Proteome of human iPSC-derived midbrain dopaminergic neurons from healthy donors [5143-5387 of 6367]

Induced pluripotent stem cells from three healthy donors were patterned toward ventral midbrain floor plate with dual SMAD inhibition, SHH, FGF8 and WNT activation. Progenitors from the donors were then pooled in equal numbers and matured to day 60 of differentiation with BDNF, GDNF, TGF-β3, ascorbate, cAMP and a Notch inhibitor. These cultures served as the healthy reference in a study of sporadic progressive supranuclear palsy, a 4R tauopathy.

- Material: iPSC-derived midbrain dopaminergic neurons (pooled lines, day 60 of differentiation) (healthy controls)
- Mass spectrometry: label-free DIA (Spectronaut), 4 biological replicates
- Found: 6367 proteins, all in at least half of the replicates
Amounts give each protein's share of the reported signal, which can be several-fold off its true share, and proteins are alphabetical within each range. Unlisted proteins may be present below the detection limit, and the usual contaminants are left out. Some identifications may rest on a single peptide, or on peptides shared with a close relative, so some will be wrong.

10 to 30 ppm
- AGO3 – Protein argonaute-3 [Q9H9G7]
- ARID1A – AT-rich interactive domain-containing protein 1A [O14497]
- BYSL – Bystin [Q13895]
- DNAJB5 – DnaJ homolog subfamily B member 5 [O75953]
- DTX3L – E3 ubiquitin-protein ligase DTX3L [Q8TDB6]
- FAM174A – Membrane protein FAM174A [Q8TBP5]
- FAM234A – Protein FAM234A [Q9H0X4]
- KTI12 – Protein KTI12 homolog [Q96EK9]
- MCMBP – Mini-chromosome maintenance complex-binding protein [Q9BTE3]
- MOCS2 – Molybdopterin synthase catalytic subunit [O96007]
- MRPL33 – Large ribosomal subunit protein bL33m [O75394]
- NDUFAF5 – Arginine-hydroxylase NDUFAF5, mitochondrial [Q5TEU4]
- NTNG1 – Netrin-G1 [Q9Y2I2]
- PAPOLA – Poly(A) polymerase alpha [P51003]
- PCM1 – Pericentriolar material 1 protein [Q15154]
- PLGRKT – Plasminogen receptor (KT) [Q9HBL7]
- SLC35C2 – Solute carrier family 35 member C2 [Q9NQQ7]
- SMARCD1 – SWI/SNF-related matrix-associated actin-dependent regulator of chromatin subfamily D member 1 [Q96GM5]
- SRSF10 – Serine/arginine-rich splicing factor 10 [O75494]
- TAOK2 – Serine/threonine-protein kinase TAO2 [Q9UL54]
- TAPBP – Tapasin [O15533]
- UBAP1 – Ubiquitin-associated protein 1 [Q9NZ09]
- UTP14A – U3 small nucleolar RNA-associated protein 14 homolog A [Q9BVJ6]
- ZFYVE1 – Zinc finger FYVE domain-containing protein 1 [Q9HBF4]
- ZNF346 – Zinc finger protein 346 [Q9UL40]

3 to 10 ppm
- AKTIP – AKT-interacting protein [Q9H8T0]
- AMDHD2 – N-acetylglucosamine-6-phosphate deacetylase [Q9Y303]
- ANKHD1 – Ankyrin repeat and KH domain-containing protein 1 [Q8IWZ3]
- APAF1 – Apoptotic protease-activating factor 1 [O14727]
- ARB2A – Cotranscriptional regulator ARB2A [Q8WUF8]
- ARF1 – ADP-ribosylation factor 1 [P84077]
- ARHGAP29 – Rho GTPase-activating protein 29 [Q52LW3]
- ARHGEF40 – Rho guanine nucleotide exchange factor 40 [Q8TER5]
- ASAP1 – Arf-GAP with SH3 domain, ANK repeat and PH domain-containing protein 1 [Q9ULH1]
- ASAP2 – Arf-GAP with SH3 domain, ANK repeat and PH domain-containing protein 2 [O43150]
- ATG16L1 – Autophagy-related protein 16-1 [Q676U5]
- ATG9A – Autophagy-related protein 9A [Q7Z3C6]
- B3GLCT – Beta-1,3-glucosyltransferase [Q6Y288]
- BID – BH3-interacting domain death agonist [P55957]
- BMP2K – BMP-2-inducible protein kinase [Q9NSY1]
- BRAT1 – Integrator complex assembly factor BRAT1 [Q6PJG6]
- BRSK2 – Serine/threonine-protein kinase BRSK2 [Q8IWQ3]
- BST2 – Bone marrow stromal antigen 2 [Q10589]
- C1S – Complement C1s subcomponent [P09871]
- CASTOR2 – Cytosolic arginine sensor for mTORC1 subunit 2 [A6NHX0]
- CDC42EP1 – Cdc42 effector protein 1 [Q00587]
- CDK2 – Cyclin-dependent kinase 2 [P24941]
- CENPV – Centromere protein V [Q7Z7K6]
- CEP170B – Centrosomal protein of 170 kDa protein B [Q9Y4F5]
- CEP43 – Centrosomal protein 43 [O95684]
- CERCAM – Inactive glycosyltransferase 25 family member 3 [Q5T4B2]
- CHD4 – Chromodomain-helicase-DNA-binding protein 4 [Q14839]
- CHN1 – N-chimaerin [P15882]
- CLCN5 – H(+)/Cl(-) exchange transporter 5 [P51795]
- CLYBL – Citramalyl-CoA lyase, mitochondrial [Q8N0X4]
- CNST – Consortin [Q6PJW8]
- CNTN4 – Contactin-4 [Q8IWV2]
- COQ5 – 2-methoxy-6-polyprenyl-1,4-benzoquinol methylase, mitochondrial [Q5HYK3]
- COX6A1 – Cytochrome c oxidase subunit 6A1, mitochondrial [P12074]
- CROT – Peroxisomal carnitine O-octanoyltransferase [Q9UKG9]
- CTDNEP1 – CTD nuclear envelope phosphatase 1 [O95476]
- CUTC – Copper homeostasis protein cutC homolog [Q9NTM9]
- CYP20A1 – Cytochrome P450 20A1 [Q6UW02]
- CYP4X1 – Cytochrome P450 4X1 [Q8N118]
- DAP – Death-associated protein 1 [P51397]
- DCUN1D3 – DCN1-like protein 3 [Q8IWE4]
- DDR1 – Epithelial discoidin domain-containing receptor 1 [Q08345]
- DKC1 – H/ACA ribonucleoprotein complex subunit DKC1 [O60832]
- DSG2 – Desmoglein-2 [Q14126]
- EIF4ENIF1 – Eukaryotic translation initiation factor 4E transporter [Q9NRA8]
- ELAC2 – Zinc phosphodiesterase ELAC protein 2 [Q9BQ52]
- ELMO1 – Engulfment and cell motility protein 1 [Q92556]
- EPHA4 – Ephrin type-A receptor 4 [P54764]
- EPHB4 – Ephrin type-B receptor 4 [P54760]
- EXOSC2 – Exosome complex component RRP4 [Q13868]
- FAM171B – Protein FAM171B [Q6P995]
- FAM8A1 – Protein FAM8A1 [Q9UBU6]
- FASTKD2 – FAST kinase domain-containing protein 2, mitochondrial [Q9NYY8]
- FASTKD5 – FAST kinase domain-containing protein 5, mitochondrial [Q7L8L6]
- FBXL2 – F-box/LRR-repeat protein 2 [Q9UKC9]
- FGFR1 – Fibroblast growth factor receptor 1 [P11362]
- FLCN – Folliculin [Q8NFG4]
- FMNL3 – Formin-like protein 3 [Q8IVF7]
- FRG1 – Protein FRG1 [Q14331]
- FRYL – Protein furry homolog-like [O94915]
- GAB2 – GRB2-associated-binding protein 2 [Q9UQC2]
- GALT – Galactose-1-phosphate uridylyltransferase [P07902]
- GATAD2A – Transcriptional repressor p66-alpha [Q86YP4]
- GCC2 – GRIP and coiled-coil domain-containing protein 2 [Q8IWJ2]
- GCH1 – GTP cyclohydrolase 1 [P30793]
- GEMIN7 – Gem-associated protein 7 [Q9H840]
- GFPT2 – Glutamine--fructose-6-phosphate aminotransferase [isomerizing] 2 [O94808]
- GNB1L – Guanine nucleotide-binding protein subunit beta-like protein 1 [Q9BYB4]
- GPALPP1 – GPALPP motifs-containing protein 1 [Q8IXQ4]
- GPRASP1 – G-protein coupled receptor-associated sorting protein 1 [Q5JY77]
- GXYLT1 – Glucoside xylosyltransferase 1 [Q4G148]
- HAAO – 3-hydroxyanthranilate 3,4-dioxygenase [P46952]
- HACD2 – Very-long-chain (3R)-3-hydroxyacyl-CoA dehydratase 2 [Q6Y1H2]
- HLCS – Biotin--protein ligase [P50747]
- HSD3B1/HSD3B2 – 3 beta-hydroxysteroid dehydrogenase/Delta 5-->4-isomerase type 1 [P14060]
- HYCC1 – Hyccin [Q9BYI3]
- ICA1 – Islet cell autoantigen 1 [Q05084]
- ICA1L – Islet cell autoantigen 1-like protein [Q8NDH6]
- IPO11 – Importin-11 [Q9UI26]
- IRAK4 – Interleukin-1 receptor-associated kinase 4 [Q9NWZ3]
- ITGB4 – Integrin beta-4 [P16144]
- KBTBD6 – Kelch repeat and BTB domain-containing protein 6 [Q86V97]
- KCTD2/KCTD5 – BTB/POZ domain-containing protein KCTD2 [Q14681]
- KDELR1 – ER lumen protein-retaining receptor 1 [P24390]
- KIAA0930 – Uncharacterized protein KIAA0930 [Q6ICG6]
- KIAA1191 – Putative monooxygenase p33MONOX [Q96A73]
- KIRREL1 – Kin of IRRE-like protein 1 [Q96J84]
- KXD1 – KxDL motif-containing protein 1 [Q9BQD3]
- LACTB2 – Endoribonuclease LACTB2 [Q53H82]
- LARP4 – La-related protein 4 [Q71RC2]
- LDLRAP1 – Low density lipoprotein receptor adapter protein 1 [Q5SW96]
- LRATD2 – Protein LRATD2 [Q96KN1]
- LUZP1 – Leucine zipper protein 1 [Q86V48]
- MAN1A1 – Mannosyl-oligosaccharide 1,2-alpha-mannosidase IA [P33908]
- MBNL2 – Muscleblind-like protein 2 [Q5VZF2]
- MCC – Colorectal mutant cancer protein [P23508]
- MED22 – Mediator of RNA polymerase II transcription subunit 22 [Q15528]
- MGAT2 – Alpha-1,6-mannosyl-glycoprotein 2-beta-N-acetylglucosaminyltransferase [Q10469]
- MICU1 – Calcium uptake protein 1, mitochondrial [Q9BPX6]
- MICU3 – Calcium uptake protein 3, mitochondrial [Q86XE3]
- MOCS3 – Adenylyltransferase and sulfurtransferase MOCS3 [O95396]
- MORC3 – MORC family CW-type zinc finger protein 3 [Q14149]
- MPP1 – 55 kDa erythrocyte membrane protein [Q00013]
- MT-CO3 – Cytochrome c oxidase subunit 3 [P00414]
- MTA1 – Metastasis-associated protein MTA1 [Q13330]
- NAB2 – NGFI-A-binding protein 2 [Q15742]
- NAF1 – H/ACA ribonucleoprotein complex non-core subunit NAF1 [Q96HR8]
- NCOR2 – Nuclear receptor corepressor 2 [Q9Y618]
- NFIC – Nuclear factor 1 C-type [P08651]
- NLE1 – Notchless protein homolog 1 [Q9NVX2]
- NME6 – Nucleoside diphosphate kinase 6 [O75414]
- NME7 – Nucleoside diphosphate kinase homolog 7 [Q9Y5B8]
- NOP10 – H/ACA ribonucleoprotein complex subunit 3 [Q9NPE3]
- NOSIP – Nitric oxide synthase-interacting protein [Q9Y314]
- NRF1 – Nuclear respiratory factor 1 [Q16656]
- NTRK3/NTRK2 – NT-3 growth factor receptor [Q16288]
- NYAP2 – Neuronal tyrosine-phosphorylated phosphoinositide-3-kinase adapter 2 [Q9P242]
- ORMDL2/ORMDL1 – ORM1-like protein 2 [Q53FV1]
- OVCA2 – Esterase OVCA2 [Q8WZ82]
- PACSIN1 – Protein kinase C and casein kinase substrate in neurons protein 1 [Q9BY11]
- PALS1 – Protein PALS1 [Q8N3R9]
- PAPPA – Pappalysin-1 [Q13219]
- PCDHA4 – Protocadherin alpha-4 [Q9UN74]
- PDCD11 – Protein RRP5 homolog [Q14690]
- PDGFD – Platelet-derived growth factor D [Q9GZP0]
- PDGFRA – Platelet-derived growth factor receptor alpha [P16234]
- PDRG1 – p53 and DNA damage-regulated protein 1 [Q9NUG6]
- PDS5A – Sister chromatid cohesion protein PDS5 homolog A [Q29RF7]
- PEDS1 – Plasmanylethanolamine desaturase 1 [A5PLL7]
- PES1 – Pescadillo homolog [O00541]
- PHACTR4 – Phosphatase and actin regulator 4 [Q8IZ21]
- PHAF1 – Phagosome assembly factor 1 [Q9BSU1]
- PLCB3 – 1-phosphatidylinositol 4,5-bisphosphate phosphodiesterase beta-3 [Q01970]
- POLG2 – DNA polymerase subunit gamma-2 [Q9UHN1]
- POMK – Protein O-mannose kinase [Q9H5K3]
- PPP1R12C – Protein phosphatase 1 regulatory subunit 12C [Q9BZL4]
- PRMT3 – Protein arginine N-methyltransferase 3 [O60678]
- PROM1 – Prominin-1 [O43490]
- PRPF39 – Pre-mRNA-processing factor 39 [Q86UA1]
- PRRC2B – Protein PRRC2B [Q5JSZ5]
- PRXL2B – Prostamide/prostaglandin F synthase [Q8TBF2]
- PTP4A2 – Protein tyrosine phosphatase type IVA 2 [Q12974]
- PYCARD – Apoptosis-associated speck-like protein containing a CARD [Q9ULZ3]
- QSOX2 – Sulfhydryl oxidase 2 [Q6ZRP7]
- RAB11FIP2 – Rab11 family-interacting protein 2 [Q7L804]
- RAB11FIP5 – Rab11 family-interacting protein 5 [Q9BXF6]
- RAB27A – Ras-related protein Rab-27A [P51159]
- RAF1 – RAF proto-oncogene serine/threonine-protein kinase [P04049]
- RAPGEF4 – Rap guanine nucleotide exchange factor 4 [Q8WZA2]
- RGS3 – Regulator of G-protein signaling 3 [P49796]
- RMND5A – E3 ubiquitin-protein transferase RMND5A [Q9H871]
- RPAP1 – RNA polymerase II-associated protein 1 [Q9BWH6]
- RRM2B – Ribonucleoside-diphosphate reductase subunit M2 B [Q7LG56]
- RTKN – Rhotekin [Q9BST9]
- SAMD4B – Protein Smaug homolog 2 [Q5PRF9]
- SCO2 – Protein SCO2 homolog, mitochondrial [O43819]
- SHMT1 – Serine hydroxymethyltransferase, cytosolic [P34896]
- SHROOM3 – Protein Shroom3 [Q8TF72]
- SLC16A7 – Monocarboxylate transporter 2 [O60669]
- SLC1A2 – Excitatory amino acid transporter 2 [P43004]
- SLC25A40 – Mitochondrial glutathione transporter SLC25A40 [Q8TBP6]
- SLC2A6 – Solute carrier family 2, facilitated glucose transporter member 6 [Q9UGQ3]
- SLC38A7 – Sodium-coupled neutral amino acid transporter 7 [Q9NVC3]
- SLC43A2 – Large neutral amino acids transporter small subunit 4 [Q8N370]
- SLC4A7 – Sodium bicarbonate cotransporter 3 [Q9Y6M7]
- SLC5A6 – Sodium-dependent multivitamin transporter [Q9Y289]
- SLC67A1 – Solute carrier family 67 member A1 [Q96BI1]
- SLC6A15 – Sodium-dependent neutral amino acid transporter B(0)AT2 [Q9H2J7]
- SLIT3 – Slit homolog 3 protein [O75094]
- SMCO3 – Single-pass membrane and coiled-coil domain-containing protein 3 [A2RU48]
- SMDT1 – Essential MCU regulator, mitochondrial [Q9H4I9]
- SMG1 – Serine/threonine-protein kinase SMG1 [Q96Q15]
- SMG8 – Nonsense-mediated mRNA decay factor SMG8 [Q8ND04]
- SMG9 – Nonsense-mediated mRNA decay factor SMG9 [Q9H0W8]
- SPPL2B – Signal peptide peptidase-like 2B [Q8TCT7]
- SRA1 – Steroid receptor RNA activator 1 [Q9HD15]
- SRRM1 – Serine/arginine repetitive matrix protein 1 [Q8IYB3]
- STON2 – Stonin-2 [Q8WXE9]
- STRA6 – Receptor for retinol uptake STRA6 [Q9BX79]
- STX10 – Syntaxin-10 [O60499]
- SUDS3 – Sin3 histone deacetylase corepressor complex component SDS3 [Q9H7L9]
- SZT2 – KICSTOR complex protein SZT2 [Q5T011]
- TARS3 – Threonine--tRNA ligase 2, cytoplasmic [A2RTX5]
- TBC1D7 – TBC1 domain family member 7 [Q9P0N9]
- TCEAL2 – Transcription elongation factor A protein-like 2 [Q9H3H9]
- TDP2 – Tyrosyl-DNA phosphodiesterase 2 [O95551]
- TFF3 – Trefoil factor 3 [Q07654]
- TGFBR1 – TGF-beta receptor type-1 [P36897]
- THG1L – Probable tRNA(His) guanylyltransferase [Q9NWX6]
- THSD4 – Thrombospondin type-1 domain-containing protein 4 [Q6ZMP0]
- TLE1/TLE2/TLE4 – Transducin-like enhancer protein 1 [Q04724]
- TMEM132E – Transmembrane protein 132E [Q6IEE7]
- TMEM222 – Transmembrane protein 222 [Q9H0R3]
- TNFRSF21 – Tumor necrosis factor receptor superfamily member 21 [O75509]
- TNFRSF9 – Tumor necrosis factor receptor superfamily member 9 [Q07011]
- TOX4 – TOX high mobility group box family member 4 [O94842]
- TRIM33 – E3 ubiquitin-protein ligase TRIM33 [Q9UPN9]
- TRIP13 – Pachytene checkpoint protein 2 homolog [Q15645]
- TRIP6 – Thyroid receptor-interacting protein 6 [Q15654]
- TRMT1 – tRNA (guanine(26)-N(2))-dimethyltransferase [Q9NXH9]
- TSPAN2 – Tetraspanin-2 [O60636]
- TUBGCP3 – Gamma-tubulin complex component 3 [Q96CW5]
- TXNRD2 – Thioredoxin reductase 2, mitochondrial [Q9NNW7]
- UCKL1 – Uridine-cytidine kinase-like 1 [Q9NWZ5]
- UNC5C – Netrin receptor UNC5C [O95185]
- UNK – RING finger protein unkempt homolog [Q9C0B0]
- USF1/USF2 – Upstream stimulatory factor 1 [P22415]
- USP32 – Ubiquitin carboxyl-terminal hydrolase 32 [Q8NFA0]
- VAMP1 – Vesicle-associated membrane protein 1 [P23763]
- VWA8 – von Willebrand factor A domain-containing protein 8 [A3KMH1]
- WASHC2C – WASH complex subunit 2C [Q9Y4E1]
- WDR3 – WD repeat-containing protein 3 [Q9UNX4]
- WDR43 – WD repeat-containing protein 43 [Q15061]
- WDR54 – WD repeat-containing protein 54 [Q9H977]
- YY1 – Transcriptional repressor protein YY1 [P25490]
- ZC3H14 – Zinc finger CCCH domain-containing protein 14 [Q6PJT7]
- ZC3H7A – Zinc finger CCCH domain-containing protein 7A [Q8IWR0]
- ZDHHC17 – Palmitoyltransferase ZDHHC17 [Q8IUH5]
- ZMYM3 – Zinc finger MYM-type protein 3 [Q14202]
- ZZEF1 – Zinc finger ZZ-type and EF-hand domain-containing protein 1 [O43149]